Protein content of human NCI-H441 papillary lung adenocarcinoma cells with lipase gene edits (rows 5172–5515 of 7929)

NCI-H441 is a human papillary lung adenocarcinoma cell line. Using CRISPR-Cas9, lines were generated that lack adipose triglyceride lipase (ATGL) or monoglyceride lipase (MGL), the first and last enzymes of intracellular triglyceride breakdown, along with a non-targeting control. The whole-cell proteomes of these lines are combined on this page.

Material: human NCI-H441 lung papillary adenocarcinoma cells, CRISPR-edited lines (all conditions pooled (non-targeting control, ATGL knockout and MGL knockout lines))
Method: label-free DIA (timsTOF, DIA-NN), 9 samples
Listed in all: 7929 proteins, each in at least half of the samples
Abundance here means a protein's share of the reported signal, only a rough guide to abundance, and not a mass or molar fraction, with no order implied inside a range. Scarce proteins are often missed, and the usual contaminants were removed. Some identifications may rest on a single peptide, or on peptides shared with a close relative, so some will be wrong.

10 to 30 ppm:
gene	description
AAGAB	Alpha- and gamma-adaptin-binding protein p34
AAR2	Protein AAR2 homolog
ABCB10	ATP-binding cassette sub-family B member 10, mitochondrial
ACBD6	Acyl-CoA-binding domain-containing protein 6
ADGRG1	Adhesion G-protein coupled receptor G1
ADSS1	Adenylosuccinate synthetase isozyme 1
AFF1	AF4/FMR2 family member 1
AGO3	Protein argonaute-3
AGPAT3	1-acyl-sn-glycerol-3-phosphate acyltransferase gamma
AGTPBP1	Cytosolic carboxypeptidase 1
AIF1L	Allograft inflammatory factor 1-like
AKAP10	A-kinase anchor protein 10, mitochondrial
AMMECR1	Nuclear protein AMMECR1
ARHGEF17	Rho guanine nucleotide exchange factor 17
ARK2N	Protein ARK2N
ARRDC1	Arrestin domain-containing protein 1
ATF7	Cyclic AMP-dependent transcription factor ATF-7
ATP11C	Phospholipid-transporting ATPase IG
ATP13A3	Polyamine-transporting ATPase 13A3
ATP8A1	Phospholipid-transporting ATPase IA
ATR	Serine/threonine-protein kinase ATR
ATXN7	Ataxin-7
AUP1	Lipid droplet-regulating VLDL assembly factor AUP1
AURKA	Aurora kinase A
BARD1	BRCA1-associated RING domain protein 1
BCAP29	B-cell receptor-associated protein 29
BDH1	D-beta-hydroxybutyrate dehydrogenase, mitochondrial
BDH2	Dehydrogenase/reductase SDR family member 6
BICC1	Protein bicaudal C homolog 1
BIRC2	Baculoviral IAP repeat-containing protein 2
BNIP2	BCL2/adenovirus E1B 19 kDa protein-interacting protein 2
BOD1	Biorientation of chromosomes in cell division protein 1
BORCS6	BLOC-1-related complex subunit 6
BORCS8	BLOC-1-related complex subunit 8
BRD9	Bromodomain-containing protein 9
BRMS1L	Breast cancer metastasis-suppressor 1-like protein
BRPF3	Bromodomain and PHD finger-containing protein 3
C6orf120	UPF0669 protein C6orf120
C6orf132	Uncharacterized protein C6orf132
C6orf47	Uncharacterized protein C6orf47
CAAP1	Caspase activity and apoptosis inhibitor 1
CACUL1	CDK2-associated and cullin domain-containing protein 1
CADPS2	Calcium-dependent secretion activator 2
CAMSAP2	Calmodulin-regulated spectrin-associated protein 2
CARD19	Caspase recruitment domain-containing protein 19
CBX4	E3 SUMO-protein ligase CBX4
CCDC59	Thyroid transcription factor 1-associated protein 26
CCDC85B	Coiled-coil domain-containing protein 85B
CCDC97	Coiled-coil domain-containing protein 97
CCNA2	Cyclin-A2
CCNDBP1	Cyclin-D1-binding protein 1
CCNT1	Cyclin-T1
CDC16	Cell division cycle protein 16 homolog
CDC25C	M-phase inducer phosphatase 3
CDC42EP2	Cdc42 effector protein 2
CDC42EP5	Cdc42 effector protein 5
CDC42SE2	CDC42 small effector protein 2
CDC7	Cell division cycle 7-related protein kinase
CDK5RAP2	CDK5 regulatory subunit-associated protein 2
CDYL	Chromodomain Y-like protein
CENPH	Centromere protein H
CEP350	Centrosome-associated protein 350
CEP55	Centrosomal protein of 55 kDa
CFI	Complement factor I
CHAF1A	Chromatin assembly factor 1 subunit A
CHST14	Carbohydrate sulfotransferase 14
CHTF8	Chromosome transmission fidelity protein 8 homolog
CIC	Protein capicua homolog
CKAP2	Cytoskeleton-associated protein 2
CLDN12	Claudin-12
CLDND1	Claudin domain-containing protein 1
CLK3	Dual specificity protein kinase CLK3
CLMN	Calmin
CLSPN	Claspin
CNKSR1	Connector enhancer of kinase suppressor of ras 1
COA4	Cytochrome c oxidase assembly factor 4 homolog, mitochondrial
COQ3	Ubiquinone biosynthesis O-methyltransferase, mitochondrial
COQ8B	Atypical kinase COQ8B, mitochondrial
COQ9	Ubiquinone biosynthesis protein COQ9, mitochondrial
COX19	Cytochrome c oxidase assembly protein COX19
CRTC1	CREB-regulated transcription coactivator 1
CRYL1	Lambda-crystallin homolog
CYSTM1	Cysteine-rich and transmembrane domain-containing protein 1
DAPK3	Death-associated protein kinase 3
DAPP1	Dual adapter for phosphotyrosine and 3-phosphotyrosine and 3-phosphoinositide
DHRS11	Dehydrogenase/reductase SDR family member 11
DHX33	ATP-dependent RNA helicase DHX33
DIPK2A	Divergent protein kinase domain 2A
DMAC2	Distal membrane-arm assembly complex protein 2
DNAAF2	Protein kintoun
DNAJB14	DnaJ homolog subfamily B member 14
DPP4	Dipeptidyl peptidase 4
DROSHA	Ribonuclease 3
DUSP22	Dual specificity protein phosphatase 22
DVL2	Segment polarity protein dishevelled homolog DVL-2
DYNC2H1	Cytoplasmic dynein 2 heavy chain 1
EBAG9	Receptor-binding cancer antigen expressed on SiSo cells
EHBP1	EH domain-binding protein 1
EIF1AD	Probable RNA-binding protein EIF1AD
ENOSF1	Mitochondrial enolase superfamily member 1
EPB41L5	Band 4.1-like protein 5
EPHB2	Ephrin type-B receptor 2
FAM117B	Protein FAM117B
FAM89B	Leucine repeat adapter protein 25
FBRSL1	Fibrosin-1-like protein
FBXO28	F-box only protein 28
FBXO38	F-box only protein 38
FCGRT	IgG receptor FcRn large subunit p51
FCHSD1	F-BAR and double SH3 domains protein 1
FDX1	Adrenodoxin, mitochondrial
FHIP2A	FHF complex subunit HOOK interacting protein 2A
FOXJ3	Forkhead box protein J3
GAB2	GRB2-associated-binding protein 2
GABARAPL2	Gamma-aminobutyric acid receptor-associated protein-like 2
GALNT5	Polypeptide N-acetylgalactosaminyltransferase 5
GGACT	Gamma-glutamylaminecyclotransferase
GMEB2	Glucocorticoid modulatory element-binding protein 2
GNB3	Guanine nucleotide-binding protein G(I)/G(S)/G(T) subunit beta-3
GNPAT	Dihydroxyacetone phosphate acyltransferase
GOLGA1	Golgin subfamily A member 1
GON7	EKC/KEOPS complex subunit GON7
GPATCH1	G patch domain-containing protein 1
GPC6	Glypican-6
GRAMD1A	Protein Aster-A
GSK3A	Glycogen synthase kinase-3 alpha
GTPBP6	Putative GTP-binding protein 6
GUF1	Translation factor GUF1, mitochondrial
HACD1	Very-long-chain (3R)-3-hydroxyacyl-CoA dehydratase 1
HACD2	Very-long-chain (3R)-3-hydroxyacyl-CoA dehydratase 2
HACL1	2-hydroxyacyl-CoA lyase 1
HAUS5	HAUS augmin-like complex subunit 5
HDDC3	Guanosine-3',5'-bis(diphosphate) 3'-pyrophosphohydrolase MESH1
HELZ2	3'-5' exoribonuclease HELZ2
HGSNAT	Heparan-alpha-glucosaminide N-acetyltransferase
HS6ST2	Heparan-sulfate 6-O-sulfotransferase 2
HSP90AA4P	Putative heat shock protein HSP 90-alpha A4
IDS	Iduronate 2-sulfatase
IFT74	Intraflagellar transport protein 74 homolog
IMPACT	Protein IMPACT
INAVA	Innate immunity activator protein
INPP4A	Inositol polyphosphate-4-phosphatase type I A
INTS4	Integrator complex subunit 4
JCAD	Junctional cadherin 5-associated protein
JUN	Transcription factor Jun
KANK2	KN motif and ankyrin repeat domain-containing protein 2
KAT7	Histone acetyltransferase KAT7
KIF14	Kinesin-like protein KIF14
KIF18B	Kinesin-like protein KIF18B
KIFAP3	Kinesin-associated protein 3
KIFC3	Kinesin-like protein KIFC3
KLC3	Kinesin light chain 3
LAMA5	Laminin subunit alpha-5
LENG8	Leukocyte receptor cluster member 8
LGALS9	Galectin-9
LIPA	Lysosomal acid lipase/cholesteryl ester hydrolase
LPIN2	Phosphatidate phosphatase LPIN2
LPIN3	Phosphatidate phosphatase LPIN3
LRCH4	Leucine-rich repeat and calponin homology domain-containing protein 4
LRRC14	Leucine-rich repeat-containing protein 14
LRRC8E	Volume-regulated anion channel subunit LRRC8E
MAP1B	Microtubule-associated protein 1B
MARCHF5	E3 ubiquitin-protein ligase MARCHF5
MED22	Mediator of RNA polymerase II transcription subunit 22
MGLL	Monoglyceride lipase
Mgu	Uroporphyrinogen-III synthase
MICOS13	MICOS complex subunit MIC13
MIOS	GATOR2 complex protein MIOS
MOSPD2	Motile sperm domain-containing protein 2
MPHOSPH6	M-phase phosphoprotein 6
MRFAP1	MORF4 family-associated protein 1
MRM2	rRNA methyltransferase 2, mitochondrial
MRPL10	Large ribosomal subunit protein uL10m
MRPL33	Large ribosomal subunit protein bL33m
MRPS10	Small ribosomal subunit protein uS10m
MT-ND1	NADH-ubiquinone oxidoreductase chain 1
MZT2A	Mitotic-spindle organizing protein 2A
NAA40	N-alpha-acetyltransferase 40
NAALADL2	Inactive N-acetylated-alpha-linked acidic dipeptidase-like protein 2
NABP1	SOSS complex subunit B2
NANP	N-acylneuraminate-9-phosphatase
NBEAL2	Neurobeachin-like protein 2
NBR1	Next to BRCA1 gene 1 protein
NCOA3	Nuclear receptor coactivator 3
NDEL1	Nuclear distribution protein nudE-like 1
NDUFAF5	Arginine-hydroxylase NDUFAF5, mitochondrial
NEBL	Nebulette
NEXN	Nexilin
NF2	Merlin
NFRKB	Nuclear factor related to kappa-B-binding protein
NFX1	Transcriptional repressor NF-X1
NIPSNAP3A	Protein NipSnap homolog 3A
NOL12	Nucleolar protein 12
NPRL3	GATOR1 complex protein NPRL3
NSL1	Kinetochore-associated protein NSL1 homolog
NSUN5	28S rRNA (cytosine-C(5))-methyltransferase
NUDT14	Uridine diphosphate glucose pyrophosphatase NUDT14
NUP42	Nucleoporin NUP42
ORC6	Origin recognition complex subunit 6
P2RX4	P2X purinoceptor 4
PARS2	Probable proline--tRNA ligase, mitochondrial
PAX9	Paired box protein Pax-9
PCYOX1L	Prenylcysteine oxidase 1-like
PDCD2	Programmed cell death protein 2
PEX1	Peroxisomal ATPase PEX1
PEX12	Peroxisome assembly protein 12
PEX5	Peroxisomal targeting signal 1 receptor
PFKFB4	6-phosphofructo-2-kinase/fructose-2,6-bisphosphatase 4
PHF3	PHD finger protein 3
PITPNM1	Membrane-associated phosphatidylinositol transfer protein 1
PLEK2	Pleckstrin-2
PMS2	Mismatch repair endonuclease PMS2
POLG2	DNA polymerase subunit gamma-2
POLR2J	DNA-directed RNA polymerase II subunit RPB11-a
POLR3B	DNA-directed RNA polymerase III subunit RPC2
POLR3E	DNA-directed RNA polymerase III subunit RPC5
PPM1F	Protein phosphatase 1F
PPOX	Protoporphyrinogen oxidase
PPP1R14B	Protein phosphatase 1 regulatory subunit 14B
PPP2R3A	Serine/threonine-protein phosphatase 2A regulatory subunit B'' subunit alpha
PRDM10	PR domain zinc finger protein 10
PRMT7	Protein arginine N-methyltransferase 7
PROCR	Endothelial protein C receptor
PROS1	Vitamin K-dependent protein S
PRR11	Proline-rich protein 11
PRSS23	Serine protease 23
PRTFDC1	Phosphoribosyltransferase domain-containing protein 1
PSMB10	Proteasome subunit beta type-10
PTDSS2	Phosphatidylserine synthase 2
PTPRG	Receptor-type tyrosine-protein phosphatase gamma
PYGM	Glycogen phosphorylase, muscle form
R3HDM1	R3H domain-containing protein 1
RAB2B	Ras-related protein Rab-2B
RAB4B	Ras-related protein Rab-4B
RANBP10	Ran-binding protein 10
RAPGEF2	Rap guanine nucleotide exchange factor 2
RASAL1	RasGAP-activating-like protein 1
RBFA	Putative ribosome-binding factor A, mitochondrial
RBM23	Probable RNA-binding protein 23
RBM6	RNA-binding protein 6
REEP4	Receptor expression-enhancing protein 4
REXO4	RNA exonuclease 4
RGL2	Ral guanine nucleotide dissociation stimulator-like 2
RHBDD2	Rhomboid domain-containing protein 2
RHPN2	Rhophilin-2
RNF121	E3 ubiquitin ligase RNF121
RPP21	Ribonuclease P protein subunit p21
RSRC1	Serine/Arginine-related protein 53
RWDD1	RWD domain-containing protein 1
SCLY	Selenocysteine lyase
SCO2	Protein SCO2 homolog, mitochondrial
SCYL3	Protein-associating with the carboxyl-terminal domain of ezrin
SELENOH	Selenoprotein H
SELENOO	Protein adenylyltransferase SelO, mitochondrial
SEMA3B	Semaphorin-3B
SEPSECS	O-phosphoseryl-tRNA(Sec) selenium transferase
SFXN4	Sideroflexin-4
SH3BP2	SH3 domain-binding protein 2
SH3BP4	SH3 domain-binding protein 4
SHFL	Shiftless antiviral inhibitor of ribosomal frameshifting protein
SHOC2	Leucine-rich repeat protein SHOC-2
SHROOM3	Protein Shroom3
SIRT1	NAD-dependent protein deacetylase sirtuin-1
SIRT2	NAD-dependent protein deacetylase sirtuin-2
SLC25A40	Mitochondrial glutathione transporter SLC25A40
SLC35E1	Solute carrier family 35 member E1
SMARCAL1	SWI/SNF-related matrix-associated actin-dependent regulator of chromatin subfamily A-like protein 1
SMARCD1	SWI/SNF-related matrix-associated actin-dependent regulator of chromatin subfamily D member 1
SMC5	Structural maintenance of chromosomes protein 5
SNUPN	Snurportin-1
SNX24	Sorting nexin-24
SNX30	Sorting nexin-30
SPATA20	Spermatogenesis-associated protein 20
SPP2	Secreted phosphoprotein 24
SS18	Protein SSXT
SSNA1	Microtubule nucleation factor SSNA1
STARD7	StAR-related lipid transfer protein 7, mitochondrial
STIM2	Stromal interaction molecule 2
STK11	Serine/threonine-protein kinase STK11
STK25	Serine/threonine-protein kinase 25
STK4	Serine/threonine-protein kinase 4
SURF6	Surfeit locus protein 6
SYNE1	Nesprin-1
SYNJ2	Synaptojanin-2
SYS1	Protein SYS1 homolog
TADA1	Transcriptional adapter 1
TAF10	Transcription initiation factor TFIID subunit 10
TAF12	Transcription initiation factor TFIID subunit 12
TAF5	Transcription initiation factor TFIID subunit 5
TANGO6	Transport and Golgi organization protein 6 homolog
TAP1	Antigen peptide transporter 1
TATDN3	Deoxyribonuclease TATDN3
TBC1D13	TBC1 domain family member 13
TDRP	Testis development-related protein
TEAD3	Transcriptional enhancer factor TEF-5
TENT4B	Terminal nucleotidyltransferase 4B
TIGAR	Fructose-2,6-bisphosphatase TIGAR
TIMMDC1	Complex I assembly factor TIMMDC1, mitochondrial
TLK2	Serine/threonine-protein kinase tousled-like 2
TMEM65	Transmembrane protein 65
TMPRSS4	Transmembrane protease serine 4
TNRC6B	Trinucleotide repeat-containing gene 6B protein
TOMM20	Mitochondrial import receptor subunit TOM20 homolog
TP53	Cellular tumor antigen p53
TRAPPC10	Trafficking protein particle complex subunit 10
TRAPPC13	Trafficking protein particle complex subunit 13
TRAPPC2L	Trafficking protein particle complex subunit 2-like protein
TRIM38	E3 ubiquitin-protein ligase TRIM38
TRMT10A	tRNA methyltransferase 10 homolog A
TRMT11	tRNA (guanine(10)-N(2))-methyltransferase TRMT11
TRMT2B	tRNA (uracil-5-)-methyltransferase homolog B
TRPT1	tRNA 2'-phosphotransferase 1
TSC1	Hamartin
TTC17	Tetratricopeptide repeat protein 17
UBE2W	Ubiquitin-conjugating enzyme E2 W
UBE3B	Ubiquitin-protein ligase E3B
UBIAD1	UbiA prenyltransferase domain-containing protein 1
UBL7	Ubiquitin-like protein 7
UCKL1	Uridine-cytidine kinase-like 1
UMAD1	UBAP1-MVB12-associated (UMA)-domain containing protein 1
URGCP	Up-regulator of cell proliferation
USP22	Ubiquitin carboxyl-terminal hydrolase 22
VANGL1	Vang-like protein 1
VPS18	Vacuolar protein sorting-associated protein 18 homolog
VPS8	Vacuolar protein sorting-associated protein 8 homolog
VTI1A	Vesicle transport through interaction with t-SNAREs homolog 1A
VTI1B	Vesicle transport through interaction with t-SNAREs homolog 1B
WARS2	Tryptophan--tRNA ligase, mitochondrial
WDR45B	WD repeat domain phosphoinositide-interacting protein 3
WDR48	WD repeat-containing protein 48
WDR81	WD repeat-containing protein 81
WRAP53	Telomerase Cajal body protein 1
YPEL5	Protein yippee-like 5
ZBTB10	Zinc finger and BTB domain-containing protein 10
ZC3H7A	Zinc finger CCCH domain-containing protein 7A
ZCCHC10	Zinc finger CCHC domain-containing protein 10
ZCCHC17	Zinc finger CCHC domain-containing protein 17
ZMAT2	Zinc finger matrin-type protein 2
ZNF217	Zinc finger protein 217
ZNF451	E3 SUMO-protein ligase ZNF451
ZNF48	Zinc finger protein 48
ZNF512B	Zinc finger protein 512B
ZNF609	Zinc finger protein 609
ZNFX1	NFX1-type zinc finger-containing protein 1
ZNHIT3	Zinc finger HIT domain-containing protein 3